**APCS, Pentraxin family member in Macaca mulatta [F7H1V9]**

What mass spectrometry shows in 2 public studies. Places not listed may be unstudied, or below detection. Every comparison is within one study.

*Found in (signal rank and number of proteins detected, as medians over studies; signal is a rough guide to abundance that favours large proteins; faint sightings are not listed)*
- aortic arch: rank 420 of 4800 (1 study)
- adrenal gland: rank 670 of 7100 (1 study)
- femoral vein: rank 480 of 3300 (1 study)
- carotid artery: rank 620 of 4500 (1 study)
- ovary: rank 750 of 4400 (1 study)
- lung: rank 1000 of 6200 (1 study)
- cerebrospinal fluid: rank 400 of 750 (1 study)
- liver: rank 1000 of 4900 (1 study)
- femoral artery: rank 1100 of 3500 (1 study)
- heart: rank 1400 of 3300 (1 study)
- spleen: rank 2100 of 6400 (1 study)
- uterus: rank 1900 of 4800 (1 study)
- thyroid gland: rank 2100 of 5000 (1 study)
- kidney: rank 2200 of 5900 (1 study)
- skin of back: rank 2300 of 5300 (1 study)
- cecum: rank 2600 of 6500 (1 study)
- facial skin: rank 2000 of 3400 (1 study)
- stomach: rank 2900 of 6600 (1 study)
- fallopian tube: rank 2900 of 6400 (1 study)
- duodenum: rank 3200 of 5900 (1 study)
- ileocecum: rank 3400 of 5300 (1 study)
- pituitary gland: rank 4100 of 7200 (1 study)

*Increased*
- elderly (23-27 years) vs juvenile (3 years), in aortic arch of female rhesus macaques: 78× (n=4)
- elderly (23-27 years) vs young adult (7-8 years), in aortic arch of female rhesus macaques: 18× (n=4)
- elderly (23-27 years) vs juvenile (3 years), in carotid artery of female rhesus macaques: 27× (n=4)
- elderly (23-27 years) vs young adult (7-8 years), in carotid artery of female rhesus macaques: 9.2× (n=4)
- elderly (23-27 years) vs juvenile (3 years), in femoral artery of female rhesus macaques: 12× (n=4)
- elderly (23-27 years) vs young adult (7-8 years), in femoral artery of female rhesus macaques: 6.9× (n=4)
- elderly (23-27 years) vs young adult (7-8 years), in femoral vein of female rhesus macaques: 5.1× (n=4)
- elderly (23-27 years) vs juvenile (3 years), in ileocecum of female rhesus macaques: 11× (n=4)
- elderly (23-27 years) vs juvenile (3 years), in kidney of female rhesus macaques: 3.5× (n=4)
- elderly (23-27 years) vs juvenile (3 years), in lung of female rhesus macaques: 15× (n=4)
- elderly (23-27 years) vs young adult (7-8 years), in lung of female rhesus macaques: 6.5× (n=4)
- elderly (23-27 years) vs juvenile (3 years), in ovary of female rhesus macaques: 11× (n=4)
- elderly (23-27 years) vs juvenile (3 years), in stomach of female rhesus macaques: 32× (n=4)
- elderly (23-27 years) vs juvenile (3 years), in uterus of female rhesus macaques: 37× (n=4)